# Suox Sulfite oxidase, mitochondrial in Mus musculus (entries 1 to 158 of 317)

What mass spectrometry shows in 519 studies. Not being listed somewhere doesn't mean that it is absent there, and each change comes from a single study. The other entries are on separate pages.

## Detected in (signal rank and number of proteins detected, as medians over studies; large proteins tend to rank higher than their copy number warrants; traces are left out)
  sperm [no. 270 of 4200 (3 studies, 200 to 520)]
  small intestine epithelium [no. 280 of 4200 (2 studies, 98 to 460)]
  liver [no. 420 of 4400 (98 studies, middle half 310 to 590)]
  ileum [no. 260 of 1600 (3 studies, 220 to 480)]
  kidney tubules [no. 510 of 6100 (2 studies, 400 to 620)]
  hepatocytes [no. 420 of 3600 (6 studies, 160 to 750)]
  gastric epithelial cells [no. 490 of 4400 (1 study)]
  kidney [no. 570 of 4800 (28 studies, middle half 460 to 730)]
  adipose tissue [no. 680 of 6500 (1 study)]
  primary hepatocytes [no. 630 of 4900 (2 studies, 570 to 690)]
  cardiomyocytes [no. 580 of 3900 (2 studies, 560 to 600)]
  hepatoma cells [no. 870 of 8600 (1 study)]
  kidney cortex [no. 410 of 1700 (1 study)]
  intestinal juice [no. 200 of 360 (1 study)]
  rectus femoris muscle [no. 570 of 2700 (1 study)]
  heart infarct border zone [no. 600 of 2900 (1 study)]
  brown adipose tissue [no. 700 of 3800 (12 studies, middle half 550 to 830)]
  type II pneumocytes [no. 490 of 1600 (1 study)]
  intestinal crypts [no. 750 of 3800 (2 studies, 310 to 1200)]
  subcutaneous adipose tissue [no. 990 of 6200 (2 studies, 490 to 1500)]
  pancreatic islets [no. 970 of 5900 (5 studies, 920 to 1400)]
  visceral adipose tissue [no. 1000 of 6300 (2 studies, 120 to 1900)]
  naive CD4+ T cells [no. 860 of 4200 (2 studies, 790 to 920)]
  cecum [no. 900 of 4200 (1 study)]
  pancreatic cancer cells [no. 1200 of 7100 (1 study)]
  proximal colon [no. 1100 of 5900 (1 study)]
  left ventricle [no. 980 of 4700 (6 studies, 610 to 1500)]
  ileum (Mus musculus with Schistosoma mansoni) [no. 470 of 1100 (1 study)]
  right ventricle [no. 1000 of 4800 (4 studies, 640 to 1600)]
  gastrocnemius muscle [no. 820 of 3100 (6 studies, 250 to 2100)]
  reticulocytes [no. 680 of 2000 (1 study)]
  intestinal epithelial cells [no. 1300 of 7300 (1 study)]
  heart [no. 970 of 3700 (32 studies, middle half 690 to 1200)]
  skeletal muscle fibers [no. 690 of 1800 (1 study)]
  diaphragm [no. 1300 of 6100 (1 study)]
  heart left ventricle [no. 870 of 2900 (7 studies, 730 to 1700)]
  C2C12 myoblasts [no. 680 of 1700 (1 study)]
  prostate [no. 940 of 3100 (2 studies, 740 to 1100)]
  kidney glomerulus [no. 1600 of 8800 (1 study)]
  circle of Willis [no. 1100 of 4000 (1 study)]
  triceps brachii muscle [no. 790 of 2000 (1 study)]
  astrocytes [no. 1500 of 6800 (2 studies, 740 to 2200)]
  brain endothelial cells [no. 1300 of 4900 (4 studies, 1000 to 2100)]
  tibialis anterior muscle [no. 810 of 2000 (3 studies, 710 to 980)]
  soleus muscle [no. 1200 of 4500 (6 studies, 600 to 2700)]
  left atrium [no. 1400 of 5300 (2 studies, 800 to 1900)]
  muscle [no. 1100 of 3500 (2 studies, 850 to 1400)]
  lacrimal gland [no. 740 of 1500 (1 study)]
  distal colon [no. 1500 of 6000 (1 study)]
  trachea [no. 720 of 1300 (1 study)]
  right atrium [no. 1500 of 5500 (2 studies, 880 to 2100)]
  stomach [no. 1800 of 7700 (3 studies, 930 to 2100)]
  skeletal muscle [no. 1200 of 3200 (14 studies, middle half 1000 to 1500)]
  glomerulus [no. 1400 of 4200 (5 studies, 870 to 3100)]
  thoracic aorta [no. 1900 of 7900 (1 study)]
  colon crypt stem cells [no. 880 of 1600 (1 study)]
  pericytes [no. 1600 of 5000 (1 study)]
  epididymal white adipose tissue [no. 1600 of 4800 (5 studies, 660 to 2500)]
  Y1 cells [no. 1300 of 3400 (1 study)]
  C2C12 cells [no. 1800 of 6100 (2 studies, 1700 to 1800)]
  intestinal organoids [no. 1700 of 5300 (2 studies, 610 to 2700)]
  subcutaneous white adipose tissue [no. 1800 of 6100 (3 studies, 1300 to 2200)]
  colon epithelial cells [no. 1800 of 5800 (4 studies, 1300 to 2200)]
  round spermatids [no. 1800 of 6100 (2 studies, 1600 to 2000)]
  kidney (Mus musculus with Mouse kidney parvovirus) [no. 1100 of 2100 (1 study)]
  quadriceps muscle [no. 1300 of 3100 (3 studies, 860 to 2000)]
  lung tumor-derived cells [no. 1000 of 1800 (1 study)]
  cortex [no. 2000 of 6700 (1 study)]
  intestine [no. 1600 of 4500 (3 studies, 1400 to 1800)]
  cortical astrocytes [no. 2000 of 6500 (1 study)]
  RIL-175 cells [no. 1100 of 1900 (1 study)]
  forebrain [no. 2200 of 7600 (1 study)]
  urine [no. 1100 of 2000 (1 study)]
  blood basophils [no. 1500 of 3700 (1 study)]
  cerebellum [no. 1900 of 5700 (6 studies, 1600 to 2200)]
  submandibular gland [no. 1600 of 3900 (1 study)]
  aorta [no. 1700 of 4400 (3 studies, 1600 to 2100)]
  KPK cells [no. 1600 of 3700 (1 study)]
  colon [no. 2300 of 7500 (5 studies, 1800 to 3900)]
  small intestine [no. 2200 of 6900 (1 study)]
  mast cells [no. 2200 of 6600 (1 study)]
  colon absorptive progenitor cells [no. 1100 of 1600 (1 study)]
  sublingual gland [no. 1700 of 3900 (1 study)]
  C2C12 myotubes [no. 1700 of 3700 (4 studies, 1200 to 2100)]
  spleen [no. 2300 of 7000 (10 studies, middle half 2200 to 3200)]
  CT26 cells [no. 1300 of 2100 (1 study)]
  femur [no. 2200 of 6200 (1 study)]
  pancreatic beta cells [no. 1500 of 2700 (2 studies, 260 to 2700)]
  spleen T cells [no. 1600 of 3300 (1 study)]
  pelvis [no. 2300 of 6100 (1 study)]
  forearm bone [no. 2300 of 6400 (1 study)]
  Paneth cells (Mus musculus with Salmonella enterica) [no. 2000 of 4600 (1 study)]
  alveolar type 2 cells [no. 1800 of 3700 (1 study)]
  Paneth cells [no. 2000 of 4600 (1 study)]
  gonadal adipose tissue [no. 2400 of 6400 (1 study)]
  MIN6 cells [no. 2300 of 5600 (2 studies, 1100 to 3400)]
  naive CD8+ T cells [no. 2100 of 4700 (2 studies, 1400 to 2700)]
  nucleus pulposus [no. 2000 of 4300 (1 study)]
  cortico-hippocampal neurons [no. 1900 of 3800 (1 study)]
  podocytes [no. 2300 of 5500 (2 studies, 1500 to 3000)]
  marginal zone B cells [no. 2100 of 4900 (1 study)]
  splenic marginal zone B cells [no. 2200 of 4900 (1 study)]
  spermatocytes [no. 2600 of 7000 (1 study)]
  mesangial cells [no. 1800 of 3500 (1 study)]
  induced regulatory T cells [no. 1900 of 3800 (1 study)]
  large intestine [no. 2700 of 7300 (1 study)]
  iKras PDAC cells [no. 2200 of 5100 (1 study)]
  lung [no. 2500 of 6300 (15 studies, middle half 1600 to 3500)]
  paw skin [no. 2700 of 6900 (2 studies, 2600 to 2800)]
  hypothalamus [no. 2600 of 6000 (5 studies, 1700 to 3800)]
  cerebral cortex [no. 2700 of 6700 (8 studies, middle half 2500 to 2800)]
  T cells [no. 2600 of 6100 (3 studies, 2300 to 2600)]
  testis [no. 2500 of 5500 (8 studies, middle half 2000 to 3300)]
  jejunum [no. 2500 of 5400 (3 studies, 370 to 4300)]
  GT1-7 cells [no. 2100 of 3700 (1 study)]
  back skin [no. 2100 of 3600 (1 study)]
  activated CD4+ T cells [no. 2300 of 4600 (2 studies, 1600 to 3100)]
  NSC-34 cells [no. 2800 of 6300 (1 study)]
  liver sinusoidal endothelial cells [no. 2800 of 6500 (1 study)]
  colon (Mus musculus with Citrobacter rodentium) [no. 2400 of 4700 (1 study)]
  thalamus [no. 3300 of 8800 (1 study)]
  glomeruli [no. 3500 of 9700 (1 study)]
  hippocampus [no. 2600 of 5300 (21 studies, middle half 2100 to 3200)]
  bone marrow [no. 2800 of 6200 (3 studies, 1200 to 4300)]
  MH22a cells [no. 2900 of 6300 (1 study)]
  colon epithelium (Mus musculus with Citrobacter rodentium) [no. 2900 of 6300 (1 study)]
  CD8+ T cells [no. 3000 of 6700 (10 studies, middle half 2400 to 3700)]
  tenocytes [no. 2900 of 6200 (1 study)]
  KP-1 cells [no. 2200 of 3600 (1 study)]
  muscle-tendon junction [no. 2200 of 3400 (1 study)]
  olfactory bulb [no. 2700 of 5200 (2 studies, 1800 to 3600)]
  pancreas [no. 3300 of 7900 (1 study)]
  brain [no. 2900 of 5900 (29 studies, middle half 2200 to 3500)]
  CD4+ T cells [no. 3200 of 7100 (7 studies, 1500 to 3500)]
  liver-recruited macrophages [no. 2600 of 4600 (1 study)]
  bone marrow inflammatory monocytes [no. 3100 of 6700 (1 study)]
  embryonic fibroblasts [no. 3200 of 6700 (9 studies, middle half 2700 to 3600)]
  skin fibroblasts [no. 2900 of 5400 (1 study)]
  mixed forebrain culture [no. 2300 of 3300 (1 study)]
  mini-oocytes [no. 3100 of 6000 (1 study)]
  microglia [no. 3100 of 6000 (7 studies, 1900 to 3500)]
  glomerular endothelial cells [no. 2600 of 4000 (1 study)]
  tendon [no. 2500 of 3600 (1 study)]
  nucleus accumbens [no. 3000 of 5400 (1 study)]
  embryo head [no. 3500 of 7400 (1 study)]
  cardiac outflow tract [no. 3300 of 6200 (1 study)]
  striatum [no. 3300 of 6100 (6 studies, 2600 to 5100)]
  gonadal white adipocytes [no. 3700 of 7600 (1 study)]
  calvaria [no. 2900 of 4600 (1 study)]
  ovary [no. 3500 of 6900 (2 studies, 2900 to 4100)]
  spermatogonia [no. 3600 of 7300 (1 study)]
  dorsal root ganglion [no. 3800 of 7900 (3 studies, 2600 to 3900)]
  Ba/F3 cells [no. 3000 of 4900 (1 study)]
  neural stem cells [no. 2800 of 4000 (1 study)]
  B cells [no. 3600 of 6800 (2 studies, 3500 to 3700)]
  calvarial osteoblasts [no. 3100 of 4800 (1 study)]
  lymph node T cells [no. 3700 of 7000 (1 study)]
  Th2 cells [no. 3700 of 7200 (2 studies, 2700 to 4800)]